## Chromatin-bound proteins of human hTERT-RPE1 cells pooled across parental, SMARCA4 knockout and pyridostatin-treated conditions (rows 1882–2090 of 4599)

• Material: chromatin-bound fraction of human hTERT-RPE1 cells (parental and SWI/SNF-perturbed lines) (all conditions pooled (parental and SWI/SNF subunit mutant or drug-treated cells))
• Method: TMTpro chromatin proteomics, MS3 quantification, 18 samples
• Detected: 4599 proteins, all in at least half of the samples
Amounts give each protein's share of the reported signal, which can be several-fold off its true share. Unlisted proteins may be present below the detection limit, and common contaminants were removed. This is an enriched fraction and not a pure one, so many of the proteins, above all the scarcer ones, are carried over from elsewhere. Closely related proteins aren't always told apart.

symbol	name	share (%)	known_location
HASPIN	Serine/threonine-protein kinase haspin	0.013	nucleus and chromosome
NAA15	N-alpha-acetyltransferase 15, NatA auxiliary subunit	0.013	cytoplasm and nucleus
VANGL1	Vang-like protein 1	0.013	cell membrane
MAD1L1	Mitotic spindle assembly checkpoint protein MAD1	0.013	nucleus and chromosome
ALG6	Dolichyl pyrophosphate Man9GlcNAc2 alpha-1,3-glucosyltransferase	0.013	endoplasmic reticulum
C2orf49	Ashwin	0.013	nucleus
PAFAH1B1	Platelet-activating factor acetylhydrolase IB subunit beta	0.013	cytoplasm and cytoskeleton
GLCE	D-glucuronyl C5-epimerase	0.013	Golgi
ELOA	Elongin-A	0.013	nucleus
ANLN	Anillin	0.013	nucleus and cytoplasm
PTBP2	Polypyrimidine tract-binding protein 2	0.013	nucleus
HERC2	E3 ubiquitin-protein ligase HERC2	0.013	cytoplasm and cytoskeleton
PAPSS2	Bifunctional 3'-phosphoadenosine 5'-phosphosulfate synthase 2	0.013	
FIBP	Acidic fibroblast growth factor intracellular-binding protein	0.013	nucleus and endomembrane system
CAPNS1	Calpain small subunit 1	0.013	cytoplasm and cell membrane
ARF3	ADP-ribosylation factor 3	0.013	Golgi and cytoplasm
FRG1	Protein FRG1	0.012	nucleus and cajal body
SNTB1	Beta-1-syntrophin	0.012	cell membrane and sarcolemma
ZCCHC7	Zinc finger CCHC domain-containing protein 7	0.012	nucleus and nucleolus
TIMELESS	Protein timeless homolog	0.012	nucleus and chromosome
INO80	Chromatin-remodeling ATPase INO80	0.012	cytoplasm and nucleus
PRDX2	Peroxiredoxin-2	0.012	cytoplasm
ABCB6	ATP-binding cassette sub-family B member 6	0.012	cell membrane and mitochondrion
MAU2	MAU2 chromatid cohesion factor homolog	0.012	nucleus and nucleoplasm
PREB	Guanine nucleotide-exchange factor SEC12	0.012	endoplasmic reticulum and nucleus
COPS2	COP9 signalosome complex subunit 2	0.012	cytoplasm and nucleus
WDR11	WD repeat-containing protein 11	0.012	cytoplasm and cytoskeleton
PSMD3	26S proteasome non-ATPase regulatory subunit 3	0.012	
LENG8	Leukocyte receptor cluster member 8	0.012	
CBX6	Chromobox protein homolog 6	0.012	nucleus and chromosome
CYRIB	CYFIP-related Rac1 interactor B	0.012	membrane and mitochondrion
BCLAF3	BCLAF1 and THRAP3 family member 3	0.012	mitochondrion
STUB1	E3 ubiquitin-protein ligase CHIP	0.012	cytoplasm and nucleus
SIPA1	Signal-induced proliferation-associated protein 1	0.012	nucleus and cytoplasm
PDAP1	28 kDa heat- and acid-stable phosphoprotein	0.012	
FUBP1	Far upstream element-binding protein 1	0.012	nucleus
CWF19L1	CWF19-like protein 1	0.012	
PPP6R3	Serine/threonine-protein phosphatase 6 regulatory subunit 3	0.012	cytoplasm and nucleus
PRCC	Proline-rich protein PRCC	0.012	nucleus
ATIC	Bifunctional purine biosynthesis protein ATIC	0.012	cytoplasm and cytosol
PIPSL	Putative PIP5K1A and PSMD4-like protein	0.012	cytoplasm
RPS20	Small ribosomal subunit protein uS10	0.012	cytoplasm
MAPRE2	Microtubule-associated protein RP/EB family member 2	0.012	cytoplasm and cytoskeleton
LYN	Tyrosine-protein kinase Lyn	0.012	cell membrane and nucleus
SRSF10	Serine/arginine-rich splicing factor 10	0.012	nucleus and cytoplasm
MBNL1	Muscleblind-like protein 1	0.012	nucleus and cytoplasm
SPCS2	Signal peptidase complex subunit 2	0.012	endoplasmic reticulum
PDF	Peptide deformylase, mitochondrial	0.012	mitochondrion
CHSY1	Chondroitin sulfate synthase 1	0.012	Golgi and secreted
EXOSC5	Exosome complex component RRP46	0.012	nucleus and nucleolus
RAB21	Ras-related protein Rab-21	0.012	endoplasmic reticulum and Golgi
INTS10	Integrator complex subunit 10	0.012	nucleus
SAR1A	Small COPII coat GTPase SAR1A	0.012	endoplasmic reticulum and Golgi
WDR6	tRNA (34-2'-O)-methyltransferase regulator WDR6	0.012	cytoplasm
CLPB	Mitochondrial disaggregase	0.012	mitochondrion
RAC1	Ras-related C3 botulinum toxin substrate 1	0.012	cell membrane and melanosome
DAPK1	Death-associated protein kinase 1	0.012	cytoplasm and cytoskeleton
ZMYM1	Zinc finger MYM-type protein 1	0.012	nucleus
YTHDF3	YTH domain-containing family protein 3	0.012	cytoplasm and cytosol
APP	Amyloid-beta precursor protein	0.012	cell membrane and membrane
CEBPB	CCAAT/enhancer-binding protein beta	0.012	nucleus and cytoplasm
TMF1	TATA element modulatory factor	0.012	cytoplasm and nucleus
CYCS	Cytochrome c	0.012	mitochondrion
MAFG	Transcription factor MafG	0.012	nucleus
UGDH	UDP-glucose 6-dehydrogenase	0.012	
MRM3	rRNA methyltransferase 3, mitochondrial	0.012	mitochondrion
MRE11	Double-strand break repair protein MRE11	0.012	nucleus and chromosome
CCPG1	Cell cycle progression protein 1	0.012	cytoplasmic granule membrane
ARHGEF10	Rho guanine nucleotide exchange factor 10	0.012	
GPC1	Glypican-1	0.012	cell membrane and endosome
PACSIN3	Protein kinase C and casein kinase substrate in neurons protein 3	0.012	cytoplasm and cell membrane
ANKRD13A	Ankyrin repeat domain-containing protein 13A	0.012	cell membrane and late endosome
SF3B5	Splicing factor 3B subunit 5	0.012	nucleus
LSM14B	Protein LSM14 homolog B	0.012	cytoplasm and cytoplasmic ribonucleoprotein granule
MORF4L1	Mortality factor 4-like protein 1	0.012	nucleus
MRPS6	Small ribosomal subunit protein bS6m	0.012	mitochondrion
PKNOX1	Homeobox protein PKNOX1	0.012	nucleus
ELOC	Elongin-C	0.012	nucleus
ARCN1	Coatomer subunit delta	0.012	cytoplasm and Golgi
NR2C2	Nuclear receptor subfamily 2 group C member 2	0.012	nucleus
PRPS2	Ribose-phosphate pyrophosphokinase 2	0.012	
RSL24D1	Probable ribosome biogenesis protein RLP24	0.012	nucleus and nucleolus
MCRS1	Microspherule protein 1	0.012	nucleus and nucleolus
GSTK1	Glutathione S-transferase kappa 1	0.012	peroxisome
PHC2	Polyhomeotic-like protein 2	0.012	nucleus
BRD8	Bromodomain-containing protein 8	0.012	nucleus
PSMC6	26S proteasome regulatory subunit 10B	0.012	cytoplasm and nucleus
CD274	Programmed cell death 1 ligand 1	0.012	cell membrane and early endosome membrane
FAM98A	Protein FAM98A	0.012	
MYO19	Unconventional myosin-XIX	0.012	mitochondrion and cytoplasm
RAB32	Ras-related protein Rab-32	0.012	mitochondrion and cytoplasmic vesicle
TMED3	Transmembrane emp24 domain-containing protein 3	0.012	endoplasmic reticulum and Golgi
NDUFAF1	Complex I intermediate-associated protein 30, mitochondrial	0.012	mitochondrion
RPS28	Small ribosomal subunit protein eS28	0.012	cytoplasm and cytosol
ACO2	Aconitate hydratase, mitochondrial	0.012	mitochondrion
ATF7	Cyclic AMP-dependent transcription factor ATF-7	0.012	nucleus and nucleoplasm
PSME1	Proteasome activator complex subunit 1	0.012	
SETX	Probable helicase senataxin	0.012	nucleus and nucleoplasm
VPS35	Vacuolar protein sorting-associated protein 35	0.012	cytoplasm and membrane
COPG2	Coatomer subunit gamma-2	0.012	cytoplasm and cytosol
PSMB2	Proteasome subunit beta type-2	0.012	cytoplasm and nucleus
GNG12	Guanine nucleotide-binding protein G(I)/G(S)/G(O) subunit gamma-12	0.012	cell membrane
LRRC8E	Volume-regulated anion channel subunit LRRC8E	0.012	cell membrane and endoplasmic reticulum
ZNF618	Zinc finger protein 618	0.012	nucleus and chromosome
XYLT2	Xylosyltransferase 2	0.012	Golgi and secreted
HYOU1	Hypoxia up-regulated protein 1	0.012	endoplasmic reticulum
MELK	Maternal embryonic leucine zipper kinase	0.012	cell membrane
JADE1	Protein Jade-1	0.012	nucleus and chromosome
RAB35	Ras-related protein Rab-35	0.012	cell membrane and membrane
GMPS	GMP synthase [glutamine-hydrolyzing]	0.012	cytoplasm and cytosol
ADNP2	Activity-dependent neuroprotector homeobox protein 2	0.012	nucleus
JUND	Transcription factor JunD	0.012	nucleus
ZYX	Zyxin	0.012	cytoplasm and cytoskeleton
VARS1	Valine--tRNA ligase	0.012	
CWF19L2	CWF19-like protein 2	0.012	
CDC42EP1	Cdc42 effector protein 1	0.012	endomembrane system and cytoplasm
CCNL1	Cyclin-L1	0.012	nucleus and nucleoplasm
P4HA1	Prolyl 4-hydroxylase subunit alpha-1	0.012	endoplasmic reticulum
PIP4K2A	Phosphatidylinositol 5-phosphate 4-kinase type-2 alpha	0.012	cell membrane and nucleus
CNOT3	CCR4-NOT transcription complex subunit 3	0.012	cytoplasm and nucleus
MT-CO2	Cytochrome c oxidase subunit 2	0.012	mitochondrion
NUP43	Nucleoporin Nup43	0.012	chromosome and centromere
PARP12	Protein mono-ADP-ribosyltransferase PARP12	0.012	nucleus and Golgi
TMCO3	Transmembrane and coiled-coil domain-containing protein 3	0.012	membrane
SEPTIN10	Septin-10	0.012	cytoplasm and cytoskeleton
AFF4	AF4/FMR2 family member 4	0.012	nucleus and chromosome
ITPR1	Inositol 1,4,5-trisphosphate-gated calcium channel ITPR1	0.012	endoplasmic reticulum and cytoplasmic vesicle
RAB10	Ras-related protein Rab-10	0.012	cytoplasmic vesicle membrane and Golgi
COPS4	COP9 signalosome complex subunit 4	0.012	cytoplasm and nucleus
DPY30	Protein dpy-30 homolog	0.011	nucleus and Golgi
NMT1	Glycylpeptide N-tetradecanoyltransferase 1	0.011	cytoplasm and cytosol
SPATS2	Spermatogenesis-associated serine-rich protein 2	0.011	cytoplasm
TUBG2	Tubulin gamma-2 chain	0.011	cytoplasm and cytoskeleton
VPS33A	Vacuolar protein sorting-associated protein 33A	0.011	cytoplasmic vesicle and late endosome membrane
LRRC8A	Volume-regulated anion channel subunit LRRC8A	0.011	cell membrane and lysosome
ANXA3	Annexin A3	0.011	
TUBGCP2	Gamma-tubulin complex component 2	0.011	cytoplasm and cytoskeleton
ZC3H7A	Zinc finger CCCH domain-containing protein 7A	0.011	nucleus
RBM8A	RNA-binding protein 8A	0.011	nucleus and cytoplasm
TOMM34	Mitochondrial import receptor subunit TOM34	0.011	cytoplasm and mitochondrion
RUNX1	Runt-related transcription factor 1	0.011	nucleus
SWAP70	Switch-associated protein 70	0.011	cytoplasm and cell membrane
MSL3	MSL complex subunit 3	0.011	nucleus
TRAM2	Translocating chain-associated membrane protein 2	0.011	membrane
RAB18	Ras-related protein Rab-18	0.011	endoplasmic reticulum and Golgi
FOXRED1	FAD-dependent oxidoreductase domain-containing protein 1	0.011	mitochondrion
KIFC1	Kinesin-like protein KIFC1	0.011	nucleus and cytoplasm
AMY1A	Alpha-amylase 1A	0.011	secreted
RPL34	Large ribosomal subunit protein eL34	0.011	cytoplasm and cytosol
ZNF518B	Zinc finger protein 518B	0.011	nucleus
RHOB	Rho-related GTP-binding protein RhoB	0.011	late endosome membrane and cell membrane
BTF3	Transcription factor BTF3	0.011	cytoplasm and nucleus
NDUFAF2	NADH dehydrogenase [ubiquinone] 1 alpha subcomplex assembly factor 2	0.011	mitochondrion
JRKL	Jerky protein homolog-like	0.011	nucleus
STX1B	Syntaxin-1B	0.011	membrane and nucleus
RFC3	Replication factor C subunit 3	0.011	nucleus
ARHGAP18	Rho GTPase-activating protein 18	0.011	cytoplasm
GATAD2B	Transcriptional repressor p66-beta	0.011	nucleus and chromosome
CD2BP2	CD2 antigen cytoplasmic tail-binding protein 2	0.011	cytoplasm and nucleus
SARM1	NAD(+) hydrolase SARM1	0.011	cytoplasm and cell projection
DNAJC19	Mitochondrial import inner membrane translocase subunit TIM14	0.011	mitochondrion
ATP6V1D	V-type proton ATPase subunit D	0.011	membrane and cytoplasmic vesicle
B2M	Beta-2-microglobulin	0.011	secreted and cell surface
SNX27	Sorting nexin-27	0.011	early endosome membrane and cytoplasm
CHD1L	Chromodomain-helicase-DNA-binding protein 1-like	0.011	nucleus and chromosome
RPS6KA3	Ribosomal protein S6 kinase alpha-3	0.011	nucleus and cytoplasm
SIX1	Homeobox protein SIX1	0.011	nucleus and cytoplasm
HACD3	Very-long-chain (3R)-3-hydroxyacyl-CoA dehydratase 3	0.011	endoplasmic reticulum
KAT8	Histone acetyltransferase KAT8	0.011	nucleus and chromosome
TCF25	Ribosome quality control complex subunit TCF25	0.011	nucleus and cytoplasm
EIF2B1	Translation initiation factor eIF2B subunit alpha	0.011	cytoplasm and cytosol
NFYC	Nuclear transcription factor Y subunit gamma	0.011	nucleus
SNRPGP15	Putative small nuclear ribonucleoprotein G-like protein 15	0.011	nucleus
MIER1	Mesoderm induction early response protein 1	0.011	nucleus and cytoplasm
MPHOSPH6	M-phase phosphoprotein 6	0.011	nucleus and nucleolus
TUSC3	Dolichyl-diphosphooligosaccharide--protein glycosyltransferase subunit TUSC3	0.011	endoplasmic reticulum
POLD1	DNA polymerase delta catalytic subunit	0.011	nucleus
UBAP2	Ubiquitin-associated protein 2	0.011	nucleus and chromosome
GNA12	Guanine nucleotide-binding protein subunit alpha-12	0.011	cell membrane and lateral cell membrane
DPYSL3	Dihydropyrimidinase-related protein 3	0.011	cytoplasm and cell projection
MSH3	DNA mismatch repair protein Msh3	0.011	
LRRC47	Leucine-rich repeat-containing protein 47	0.011	
TRIM4	E3 ubiquitin-protein ligase TRIM4	0.011	cytoplasm
RRM1	Ribonucleoside-diphosphate reductase large subunit	0.011	cytoplasm
CAPN1	Calpain-1 catalytic subunit	0.011	cytoplasm and cell membrane
MAD2L1	Mitotic spindle assembly checkpoint protein MAD2A	0.011	nucleus and chromosome
MLLT6	Protein AF-17	0.011	nucleus
HMGN4	High mobility group nucleosome-binding domain-containing protein 4	0.011	nucleus
ZNF740	Zinc finger protein 740	0.011	nucleus
AGRN	Agrin	0.011	secreted and extracellular space
RPP30	Ribonuclease P protein subunit p30	0.011	nucleus and nucleolus
NCAPH	Condensin complex subunit 2	0.011	nucleus and cytoplasm
KAT6B	Histone acetyltransferase KAT6B	0.011	nucleus
PPFIBP1	Liprin-beta-1	0.011	cytoplasm and cell cortex
DNAJC3	DnaJ homolog subfamily C member 3	0.011	endoplasmic reticulum
MTHFD2	Bifunctional methylenetetrahydrofolate dehydrogenase/cyclohydrolase, mitochondrial	0.011	mitochondrion
C2CD5	C2 domain-containing protein 5	0.011	cytoplasmic vesicle membrane and cytoplasm
EIF4A2	Eukaryotic initiation factor 4A-II	0.011	
FAM169A	Soluble lamin-associated protein of 75 kDa	0.011	nucleus
RABL3	Rab-like protein 3	0.011	
DNAJB11	DnaJ homolog subfamily B member 11	0.011	endoplasmic reticulum
MAP2K1	Dual specificity mitogen-activated protein kinase kinase 1	0.011	cytoplasm and cytoskeleton
ZNF580	Zinc finger protein 580	0.011	nucleus
HK2	Hexokinase-2	0.011	mitochondrion and cytoplasm
LAMC1	Laminin subunit gamma-1	0.011	secreted and extracellular space
LGALS3	Galectin-3	0.011	cytoplasm and nucleus
PURB	Transcriptional regulator protein Pur-beta	0.011	nucleus
BANP	Protein BANP	0.011	nucleus and cytoplasm
CDS2	Phosphatidate cytidylyltransferase 2	0.011	endoplasmic reticulum